# Mus musculus Atf7 (Cyclic AMP-dependent transcription factor ATF-7)

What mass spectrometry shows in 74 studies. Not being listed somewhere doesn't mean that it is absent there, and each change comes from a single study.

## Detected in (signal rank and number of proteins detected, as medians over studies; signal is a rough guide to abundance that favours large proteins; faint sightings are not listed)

- bone marrow inflammatory monocytes — #2200 of 6700 (1 study)
- ML-1 cells — #2600 of 7000 (1 study)
- mIMCD-3 cells — #2500 of 4700 (1 study)
- fibroblasts — #3000 of 6400 (2 studies, 1800 to 4200)
- BMA3.1A7 cells — #2800 of 5500 (1 study)
- astrocytes — #3100 of 6100 (1 study)
- immortalized macrophages — #2800 of 4900 (1 study)
- Hoxb8 progenitor cells — #2700 of 4800 (1 study)
- AML cells — #3000 of 5600 (1 study)
- E0771 cells — #3200 of 6000 (1 study)
- Th2 cells — #3600 of 7200 (1 study)
- ovary — #3500 of 6900 (2 studies, 3200 to 3900)
- spinal cord stem cell cultures — #3800 of 7700 (1 study)
- hepatoma cells — #4100 of 8600 (1 study)
- colon — #4200 of 8800 (3 studies, 4000 to 4500)
- NIH-3T3 cells — #3700 of 6800 (3 studies, 3600 to 4000)
- microglia — #4100 of 8000 (2 studies, 3900 to 4200)
- cytotoxic T cells — #3700 of 6600 (1 study)
- heart — #3200 of 4900 (1 study)
- liver — #3700 of 6500 (3 studies, 3000 to 4400)
- spleen — #4100 of 7600 (2 studies, 2900 to 5300)
- spermatocytes — #4000 of 7000 (1 study)
- CD8+ T cells — #4200 of 7700 (3 studies, 400 to 4700)
- hematopoietic progenitor cells — #4000 of 6600 (1 study)
- embryonic fibroblasts — #4200 of 7300 (4 studies, 3300 to 5000)
- BV-2 cells — #4200 of 7100 (2 studies, 3600 to 4700)
- blood progenitor cells — #4500 of 8300 (1 study)
- peritoneal macrophages — #4100 of 6800 (1 study)
- Ba/F3 cells — #3800 of 5700 (1 study)
- MutuDC cells — #4100 of 6400 (1 study)
- T cells — #4600 of 7400 (1 study)
- somites — #4800 of 7800 (1 study)
- CD4+ T cells — #4600 of 7100 (3 studies, 3000 to 5300)
- kidney glomerulus — #5200 of 8800 (1 study)
- immortalized bone marrow-derived macrophages — #4400 of 6300 (1 study)
- pancreatic cancer cells — #4700 of 7100 (1 study)
- kidney — #4700 of 6800 (1 study)
- posterior presomitic mesoderm — #5000 of 7800 (1 study)
- IMG microglial cells — #5100 of 7700 (2 studies, 4600 to 5500)
- Hepa 1-6 cells — #5200 of 7800 (1 study)
- embryo head — #5000 of 7400 (1 study)
- MIN6 cells — #5400 of 8300 (1 study)
- anterior presomitic mesoderm — #5200 of 7800 (1 study)
- pancreas — #5400 of 7900 (1 study)
- spinal cord macrophages — #5600 of 8400 (1 study)

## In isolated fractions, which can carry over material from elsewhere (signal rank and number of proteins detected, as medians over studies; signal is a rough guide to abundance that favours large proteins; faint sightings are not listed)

- embryonic stem cells, mitotic chromosomes — #830 of 3100 (1 study)
- C2C12 cells, nucleus — #1700 of 5800 (1 study)

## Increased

- primary B cells from mouse lymph nodes; activated vs naive: 3.7x (n=3)
- primary CD4+ T cells from mice transduced with an empty vector; CD3/CD28 activation for 48 h vs non-stimulated, empty vector: 1.6x (n=4)
- immortalized mouse embryonic fibroblasts; Clpp knockout vs control, both with non-targeting siRNA: quantified only in CLPP KO (n=3)
- immortalized mouse embryonic fibroblasts; Lonp1 siRNA knockdown (48 h) vs non-targeting siRNA: quantified only in LONP1 KD (n=3)
- immortalized mouse embryonic fibroblasts; Clpp knockout plus Lonp1 knockdown vs control: quantified only in CLPP KO + LONP1 KD (n=3)
- intestinal epithelial cells isolated from the colon of mice; wild-type Citrobacter rodentium infection vs uninfected: 1.5x (n=2)
- oocytes isolated from mouse ovaries; postnatal day 5 vs day 2: 7x (n=6)

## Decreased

- whole aorta of Srf-floxed mice treated with tamoxifen; smooth muscle Srf knockout vs Cre-negative control: 2.1x (n=6)
- decellularized extracellular matrix of colon from mice; DSS colitis day 80 vs healthy: 2.4x (n=5)
- mouse embryonic fibroblasts with wild-type eIF2α (S/S); 200 nM halofuginone (5 h) vs untreated, in eIF2α S/S cells: 1.5x (n=2)
- mouse embryonic fibroblasts with non-phosphorylatable eIF2α (S51A, A/A); 200 nM halofuginone (5 h) vs untreated, in eIF2α A/A cells: 1.5x (n=2)
- primary hepatocytes isolated from liver of adult male C57BL/6NTac mice and 2D-cultured vs liver of adult male C57BL/6NTac mice; 24 h 2D culture of primary hepatocytes vs whole liver: quantified only in Liver (n=8)
- sorted male germ cells from mouse testis; early pachytene vs zygotene spermatocytes: 2.3x (n=3)

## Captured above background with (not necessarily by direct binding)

- mitotic lysate pellet of metaphase-arrested mouse E14Tg2a embryonic stem cells; flow-sorted mitotic chromosomes vs mitotic lysate pellet: 7.1x (n=3)
- nucleic acid affinity pull-downs from lysates of mouse RAW 264.7 macrophages; double-stranded ISD vs single-stranded ISD DNA: 10x (n=4)

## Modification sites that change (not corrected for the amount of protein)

- S116 phosphorylation (Q8R0S1): mouse 3T3-L1 adipocytes differentiated in culture; dexamethasone vs untreated, both unstimulated: 5.4x higher (n=4)
- S116 phosphorylation (Q8R0S1): mouse Ba/F3 pro-B cells expressing JAK2; JAK2 V617F vs wild-type JAK2, both untreated: 4.2x higher (n=4)
- S117 phosphorylation (Q8R0S1): mouse 3T3-L1 adipocytes differentiated in culture; chronic insulin vs untreated, both insulin-stimulated: 1.5x higher (n=4)
- S121 phosphorylation (Q8R0S1): mouse 3T3-L1 adipocytes differentiated in culture; chronic insulin vs untreated, both insulin-stimulated: 1.5x higher (n=4)
- S121 phosphorylation (Q8R0S1): mouse embryonic stem cells (E14TG2a) differentiated towards epiblast-like cells; 72 h of epiblast-like cell induction vs untreated: quantified only in 0 min (n=4)
- S125 phosphorylation (Q8R0S1): mouse Ba/F3 pro-B cells expressing JAK2; ruxolitinib and EPO vs EPO alone, wild-type JAK2: 1.8x higher (n=4)
- S242 phosphorylation (Q8R0S1): mouse 3T3-L1 adipocytes differentiated in culture; dexamethasone vs untreated, both unstimulated: 1.6x higher (n=4)
- S246 phosphorylation (Q8R0S1): mouse 3T3-L1 adipocytes differentiated in culture; dexamethasone vs untreated, both insulin-stimulated: 1.9x higher (n=4)
- S44 phosphorylation (Q8R0S1): mouse Ba/F3 pro-B cells expressing JAK2; ruxolitinib and EPO vs EPO alone, wild-type JAK2: 2.4x lower (n=4)
- S44 phosphorylation (Q8R0S1): mouse Ba/F3 pro-B cells expressing JAK2 V617F; MEK inhibitor vs DMSO: 3.2x lower (n=4)
- S44 phosphorylation (Q8R0S1): liver of adult male fasted mice with inducible hepatocyte-specific Lkb1 deletion or Cre-negative Lkb1 flox littermate controls; hepatocyte Lkb1 knockout vs wild type, fasted: quantified only in Lkb1 KO fasted (n=4)
- S97 phosphorylation (Q8R0S1): 3T3-L1 adipocytes differentiated in culture from fibroblasts; BCNU and auranofin (2 h) vs untreated, both stimulated with insulin: 2.2x higher (n=4)
- S97 phosphorylation (Q8R0S1): 3T3-L1 adipocytes differentiated in culture from fibroblasts; insulin stimulation vs no insulin, both untreated: 2.5x lower (n=4)
- S97 phosphorylation (Q8R0S1): mouse Ba/F3 pro-B cells expressing JAK2; EPO vs untreated, wild-type JAK2: 1.6x lower (n=4)
- S97 phosphorylation (Q8R0S1): mouse Ba/F3 pro-B cells expressing JAK2 V617F; MEK inhibitor vs DMSO: 2x higher (n=4)
- T101 phosphorylation (Q8R0S1): mouse 3T3-L1 adipocytes differentiated in culture; LY2090314 (100 nM, 20 min) vs DMSO: 2.6x lower (n=4)
- T101 phosphorylation (Q8R0S1): mouse 3T3-L1 adipocytes differentiated in culture; insulin (100 nM, 10 min) vs no insulin, in control cells: 1.6x lower (n=6)
- T101 phosphorylation (Q8R0S1): mouse 3T3-L1 adipocytes differentiated in culture; insulin (100 nM, 10 min) vs no insulin, in MPQ-treated cells: 1.8x lower (n=4)
- T101 phosphorylation (Q8R0S1): mouse Ba/F3 pro-B cells expressing JAK2; EPO vs untreated, wild-type JAK2: 1.6x lower (n=4)
- T101 phosphorylation (Q8R0S1): mouse Ba/F3 pro-B cells expressing JAK2 V617F; MEK inhibitor vs DMSO: 2.1x higher (n=4)
- T101 phosphorylation (Q8R0S1): mouse NMuMG mammary epithelial cells stably expressing the indicated construct; Fgfr2 lacking exon 18 overexpression vs GFP: 1.8x higher (n=4)
- T326 phosphorylation (Q8R0S1): 3T3-L1 adipocytes differentiated in culture from fibroblasts; BCNU and auranofin (2 h) vs untreated, both without insulin: 5.2x higher (n=4)
- T326 phosphorylation (Q8R0S1): 3T3-L1 adipocytes differentiated in culture from fibroblasts; BCNU and auranofin (2 h) vs untreated, both stimulated with insulin: 1.6x higher (n=4)
- T326 phosphorylation (Q8R0S1): 3T3-L1 adipocytes differentiated in culture from fibroblasts; insulin stimulation vs no insulin, both untreated: 8.1x higher (n=4)
- T326 phosphorylation (Q8R0S1): mouse 3T3-L1 adipocytes differentiated in culture; insulin (100 nM, 10 min) vs no insulin, in control cells: 17x higher (n=6)
- T326 phosphorylation (Q8R0S1): mouse 3T3-L1 adipocytes differentiated in culture; insulin (100 nM, 10 min) vs no insulin, in dexamethasone-treated cells: 11x higher (n=4)
- T326 phosphorylation (Q8R0S1): mouse 3T3-L1 adipocytes differentiated in culture; insulin (100 nM, 10 min) vs no insulin, in TNF-treated cells: 11x higher (n=4)
- T326 phosphorylation (Q8R0S1): mouse 3T3-L1 adipocytes differentiated in culture; insulin (100 nM, 10 min) vs no insulin, in MPQ-treated cells: 21x higher (n=4); this study has 2 more such comparisons
- T51 phosphorylation (Q8R0S1): 3T3-L1 adipocytes differentiated in culture from fibroblasts; BCNU and auranofin (2 h) vs untreated, both without insulin: 4.5x higher (n=4)
- T51 phosphorylation (Q8R0S1): 3T3-L1 adipocytes differentiated in culture from fibroblasts; BCNU and auranofin (2 h) vs untreated, both stimulated with insulin: 5.7x higher (n=4)
- T51 phosphorylation (Q8R0S1): mouse 3T3-L1 adipocytes differentiated in culture; dexamethasone vs untreated, both insulin-stimulated: 3.3x higher (n=4)
- T51 phosphorylation (Q8R0S1): mouse 3T3-L1 adipocytes differentiated in culture; antimycin A vs untreated, both insulin-stimulated: 3.2x higher (n=4)
- T51 phosphorylation (Q8R0S1): mouse 3T3-L1 adipocytes differentiated in culture; dexamethasone vs untreated, both unstimulated: 3.6x higher (n=4)
- T51 phosphorylation (Q8R0S1): mouse 3T3-L1 adipocytes differentiated in culture; antimycin A vs untreated, both unstimulated: 4.3x higher (n=4)
- T51 phosphorylation (Q8R0S1): mouse Ba/F3 cells expressing FLT3-ITD with the insertion in the juxtamembrane domain; quizartinib (1.5 h) vs untreated: 4.9x lower (n=4)
- T51 phosphorylation (Q8R0S1): mouse Ba/F3 cells expressing FLT3-ITD with the insertion in the juxtamembrane domain; quizartinib (24 h) vs untreated: 2.3x lower (n=4)
- T51 phosphorylation (Q8R0S1): mouse embryonic stem cells grown in SILAC medium; etoposide (0.5 µM, 4 h) vs untreated: 2.1x higher (n=2)
- T51 and/or T53 phosphorylation (Q8R0S1): liver of adult male fasted mice with inducible hepatocyte-specific Lkb1 deletion or Cre-negative Lkb1 flox littermate controls; hepatocyte Lkb1 knockout vs wild type, fasted: 2.8x higher (n=4)
- T51 and/or T53 phosphorylation (Q8R0S1): mouse NMuMG mammary epithelial cells stably expressing the indicated construct; Fgfr2 lacking exon 18 overexpression vs GFP: 1.6x higher (n=4)
- T53 phosphorylation (Q8R0S1): 3T3-L1 adipocytes differentiated in culture from fibroblasts; BCNU and auranofin (2 h) vs untreated, both without insulin: 3.5x higher (n=4)
- T53 phosphorylation (Q8R0S1): 3T3-L1 adipocytes differentiated in culture from fibroblasts; BCNU and auranofin (2 h) vs untreated, both stimulated with insulin: 3.5x higher (n=4)
- T53 phosphorylation (Q8R0S1): mouse 3T3-L1 adipocytes differentiated in culture; dexamethasone vs untreated, both insulin-stimulated: 3.3x higher (n=4)
- T53 phosphorylation (Q8R0S1): mouse 3T3-L1 adipocytes differentiated in culture; antimycin A vs untreated, both insulin-stimulated: 3.2x higher (n=4)
- T53 phosphorylation (Q8R0S1): mouse 3T3-L1 adipocytes differentiated in culture; dexamethasone vs untreated, both unstimulated: 3.5x higher (n=4)
- T53 phosphorylation (Q8R0S1): mouse 3T3-L1 adipocytes differentiated in culture; antimycin A vs untreated, both unstimulated: 4.3x higher (n=4)
- T53 phosphorylation (Q8R0S1): mouse Ba/F3 cells expressing FLT3-ITD with the insertion in the juxtamembrane domain; quizartinib (1.5 h) vs untreated: 3.4x lower (n=4)
- T53 phosphorylation (Q8R0S1): mouse Ba/F3 cells expressing FLT3-ITD with the insertion in the juxtamembrane domain; quizartinib (24 h) vs untreated: 2x lower (n=4)
- T53 phosphorylation (Q8R0S1): mouse NIH3T3 cell clones stably expressing human Erk1; day 3 vs day 1 after plating, wild-type Erk1: 9.6x lower (n=3)
- T53 phosphorylation (Q8R0S1): mouse NIH3T3 cell clones stably expressing human Erk1; day 3 vs day 1 after plating, Erk1 R84S: 11x lower (n=3)
- Y162 phosphorylation (Q8R0S1): mouse 3T3-L1 adipocytes differentiated in culture; dexamethasone vs untreated, both insulin-stimulated: 1.9x higher (n=4)